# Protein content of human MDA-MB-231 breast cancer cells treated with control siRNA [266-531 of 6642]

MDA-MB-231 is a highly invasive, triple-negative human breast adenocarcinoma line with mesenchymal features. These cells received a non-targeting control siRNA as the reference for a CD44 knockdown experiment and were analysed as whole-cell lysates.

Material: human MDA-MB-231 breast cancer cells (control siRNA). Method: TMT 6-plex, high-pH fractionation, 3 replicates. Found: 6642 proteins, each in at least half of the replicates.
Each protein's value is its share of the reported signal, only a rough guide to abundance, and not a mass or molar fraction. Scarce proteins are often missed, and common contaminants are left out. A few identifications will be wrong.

  DIAPH1; 0.07%
  EIF4G2; 0.069%
  AARS1; 0.069%
  RPN1; 0.069%
  DARS1; 0.069%
  RCN1; 0.068%
  NUDC; 0.068%
  ACAT1; 0.067%
  EFTUD2; 0.067%
  TPM3; 0.067%
  PSMC2; 0.066%
  ATP5F1B; 0.066%
  NPEPPS; 0.066%
  EEA1; 0.066%
  SUPT16H; 0.065%
  KRT19; 0.065%
  MAPRE1; 0.065%
  KIAA0368; 0.065%
  SLC3A2; 0.065%
  RANGAP1; 0.065%
  NONO; 0.065%
  ILF2; 0.065%
  TRIM28; 0.064%
  CAST; 0.064%
  FUS; 0.064%
  VDAC2; 0.064%
  RPL23; 0.063%
  PGM1; 0.063%
  LAP3; 0.063%
  CDK1; 0.063%
  NASP; 0.063%
  COPB2; 0.063%
  SF3B2; 0.062%
  SFPQ; 0.062%
  HMGB1; 0.062%
  SYNCRIP; 0.062%
  ARCN1; 0.061%
  PHB2; 0.061%
  IPO7; 0.061%
  MYL6; 0.061%
  PRRC2C; 0.061%
  CARS1; 0.061%
  LONP1; 0.061%
  RPS16; 0.06%
  QARS1; 0.06%
  NOLC1; 0.06%
  CALU; 0.06%
  SF3B3; 0.06%
  PRMT1; 0.06%
  NAP1L1; 0.06%
  FH; 0.06%
  TUFM; 0.059%
  CACYBP; 0.059%
  G3BP1; 0.059%
  PPA1; 0.059%
  HDGF; 0.059%
  UPF1; 0.058%
  RPS7; 0.058%
  GLUD1; 0.058%
  RPSA; 0.057%
  COPG1; 0.057%
  PSMD11; 0.057%
  PSAT1; 0.057%
  EIF3L; 0.057%
  MYO1C; 0.057%
  ATP2B1; 0.057%
  GSTO1; 0.057%
  RAD50; 0.056%
  NSUN2; 0.056%
  CNDP2; 0.056%
  HADHA; 0.056%
  RAN; 0.056%
  ACO2; 0.056%
  MDH1; 0.055%
  CHD4; 0.055%
  NUDCD1; 0.055%
  PSME1; 0.055%
  PSMC5; 0.055%
  UBR4; 0.055%
  SARS; 0.055%
  RPL13; 0.055%
  NNT; 0.055%
  RUVBL2; 0.055%
  RPS13; 0.055%
  CDC37; 0.054%
  MARS1; 0.054%
  ETF1; 0.054%
  PRKCSH; 0.054%
  RPL13A; 0.054%
  DST; 0.054%
  UBA6; 0.054%
  PCBP1; 0.054%
  AP2A1; 0.054%
  RPL9; 0.054%
  PRDX2; 0.054%
  PYGB; 0.054%
  CTNNA1; 0.054%
  ALDH18A1; 0.054%
  NCAPD2; 0.054%
  ACTR3; 0.054%
  PSMD1; 0.053%
  TRAP1; 0.053%
  NARS1; 0.053%
  CTTN; 0.053%
  SEPTIN9; 0.053%
  RPS17; 0.053%
  RPA1; 0.053%
  DDX1; 0.053%
  SRSF1; 0.053%
  ARHGDIA; 0.053%
  ANP32A; 0.052%
  SBDS; 0.052%
  MTDH; 0.052%
  EIF2S2; 0.052%
  MCM3; 0.052%
  NAT10; 0.052%
  TNPO1; 0.052%
  MVP; 0.052%
  PLIN3; 0.052%
  MACROH2A1; 0.052%
  HARS1; 0.052%
  EIF2S3; 0.052%
  RPS10; 0.052%
  PSMD12; 0.052%
  CUL4B; 0.051%
  SET; 0.051%
  PSMC4; 0.051%
  SRSF3; 0.051%
  S100A11; 0.051%
  MARCKS; 0.051%
  USO1; 0.051%
  TPT1; 0.051%
  TXNDC5; 0.051%
  VAPA; 0.051%
  PSMD13; 0.051%
  STRAP; 0.051%
  RPL10; 0.05%
  RDX; 0.05%
  RPL34; 0.05%
  GOT2; 0.05%
  TMPO; 0.05%
  RSL1D1; 0.05%
  CAVIN1; 0.05%
  HNRNPA3; 0.05%
  RPL12; 0.05%
  RPL24; 0.05%
  SRP68; 0.05%
  CD2AP; 0.05%
  RUVBL1; 0.049%
  NT5E; 0.049%
  GFPT1; 0.049%
  SLC25A24; 0.049%
  USP9X; 0.049%
  ACADVL; 0.049%
  STMN1; 0.049%
  ABCF1; 0.049%
  CAV1; 0.049%
  SLC25A5; 0.049%
  TRIM25; 0.049%
  ERP29; 0.048%
  YWHAQ; 0.048%
  S100A6; 0.048%
  ATL3; 0.048%
  CPNE3; 0.048%
  ABCF2; 0.048%
  PSMA1; 0.048%
  LASP1; 0.048%
  MCM6; 0.048%
  ATIC; 0.048%
  NUP205; 0.048%
  ANLN; 0.048%
  EIF3E; 0.048%
  CAPZB; 0.048%
  PAK2; 0.048%
  PSMA7; 0.048%
  TOMM70; 0.047%
  PDIA6; 0.047%
  ARPC2; 0.047%
  DEK; 0.047%
  HSPB1; 0.047%
  NUP153; 0.047%
  RPL8; 0.047%
  PTMA; 0.047%
  SRP72; 0.047%
  ST13; 0.047%
  CSDE1; 0.047%
  PSMA4; 0.047%
  XPO5; 0.046%
  PGM2; 0.046%
  BASP1; 0.046%
  YWHAH; 0.046%
  RPS15A; 0.046%
  NCKAP1; 0.046%
  SAFB; 0.046%
  HSPA4L; 0.046%
  ANXA3; 0.046%
  TJP2; 0.046%
  LTA4H; 0.046%
  DNM2; 0.046%
  RPS5; 0.046%
  NOP56; 0.045%
  DDX18; 0.045%
  YWHAG; 0.045%
  CLIP1; 0.045%
  PSMD6; 0.045%
  HMGN2; 0.045%
  RPL15; 0.045%
  ACO1; 0.045%
  SEPT7; 0.045%
  LRRC59; 0.045%
  CUL1; 0.045%
  SF3A1; 0.045%
  KPNA2; 0.045%
  EIF4A3; 0.045%
  EIF2S1; 0.045%
  ADSS2; 0.045%
  MCM4; 0.045%
  PARK7; 0.045%
  SDHA; 0.044%
  BZW1; 0.044%
  GTPBP4; 0.044%
  XRN2; 0.044%
  UNC45A; 0.044%
  DCTN1; 0.044%
  RPS18; 0.044%
  TIMM44; 0.044%
  HNRNPDL; 0.044%
  CAPG; 0.044%
  PRDX3; 0.044%
  RAB11B; 0.044%
  ALDH2; 0.044%
  EPHA2; 0.044%
  RPL19; 0.044%
  EIF1AX; 0.044%
  CORO1C; 0.044%
  SRRM2; 0.044%
  IFI16; 0.044%
  IARS2; 0.044%
  SRRT; 0.044%
  DNMT1; 0.043%
  HEATR1; 0.043%
  CBX3; 0.043%
  YWHAB; 0.043%
  CAPN1; 0.043%
  CAPZA1; 0.043%
  LIMA1; 0.043%
  THBS1; 0.043%
  RPL35A; 0.043%
  CBR1; 0.043%
  EIF3H; 0.043%
  RPL30; 0.043%
  RPN2; 0.042%
  EIF3D; 0.042%
  NOMO2; 0.042%
  UACA; 0.042%
  GMPS; 0.042%
  PLAA; 0.042%
  RNH1; 0.042%
  RPL18A; 0.042%
  RPS15; 0.042%
  OGDH; 0.042%
  ACTR2; 0.041%
  PSMA3; 0.041%
  PSMA6; 0.041%
  RHOA; 0.041%
  CAPRIN1; 0.041%